recA Protein RecA in Staphylococcus aureus

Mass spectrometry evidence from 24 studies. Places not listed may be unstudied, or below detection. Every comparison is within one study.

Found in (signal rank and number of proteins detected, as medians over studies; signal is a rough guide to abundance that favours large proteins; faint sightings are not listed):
- cultured cells | #220 of 1300 (20 studies, middle half 200 to 280)

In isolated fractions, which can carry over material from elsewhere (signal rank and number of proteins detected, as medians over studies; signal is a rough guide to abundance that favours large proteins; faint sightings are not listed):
- cultured cells, culture medium | #170 of 1400 (1 study)
- cultured cells, cell surface | #130 of 510 (1 study)

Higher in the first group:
- sorafenib (1.5 µM) vs DMSO [culture supernatant of Staphylococcus aureus NCTC 8325 cells]: 2.6x (n=4)
- nanopillar surface NW-850-5 vs smooth titanium control surface [Staphylococcus aureus Newman cells recovered from titanium discs after 24 h]: 1.4x (n=3)
- xdrA mutant vs wild type, stationary phase (15 h) [secreted proteins (TCA-precipitated culture supernatant) of Staphylococcus aureus USA300 LAC grown in TSB for 15 h]: 2.5x (n=3)
- 6 µM L15 (5 h) vs DMSO [Staphylococcus aureus USA300 Lac (JE2) cells]: 1.6x (n=4)
- growth on bovine serum vs growth on BHI [Staphylococcus aureus JE2 (MRSA) cultures grown on agar]: 1.6x (n=5)
- growth in milk vs growth on BHI [Staphylococcus aureus JE2 (MRSA) cultures grown on agar]: 2.4x (n=5)
- growth in milk vs growth on bovine serum [Staphylococcus aureus JE2 (MRSA) cultures grown on agar]: 1.6x (n=5)
- TiO2 nanotube surface vs plain 3D-printed titanium surface [Staphylococcus aureus NCTC 8325 bacteria adhered to 3D-printed Ti-6Al-4V ELI surfaces for 8 h]: 1.7x (n=3)

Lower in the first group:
- 6 h vs 3 h of growth [secreted proteins from Staphylococcus aureus USA300 LAC cultures grown in TSB]: 2.8x (n=4)
- 16 h vs 3 h of growth [secreted proteins from Staphylococcus aureus USA300 LAC cultures grown in TSB]: 3.5x (n=4)

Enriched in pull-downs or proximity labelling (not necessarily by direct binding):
- probe Cl-PM-P1 10 µM vs DMSO [probe-labelled Staphylococcus aureus USA300 cells, avidin pull-down]: 2.3x (n=4)
- PL10 probe enrichment vs DMSO [probe-labelled proteins enriched from live Staphylococcus aureus USA300 TnpdxS cells]: 2.3x (n=3)

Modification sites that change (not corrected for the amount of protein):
- S44 phosphorylation (Q2FZ09): stp deletion vs wild type [Staphylococcus aureus cultures exposed to acidic DMEM]: 1.9x lower (n=4)
- S44 phosphorylation (Q2FZ09): acidic pH 5.5 vs pH 7.4, wild type [Staphylococcus aureus NCTC 8325 cells]: 3x lower (n=4)
- T182 phosphorylation (Q2FZ09): acidic pH 5.5 vs pH 7.4, wild type [Staphylococcus aureus NCTC 8325 cells]: 3.6x lower (n=4)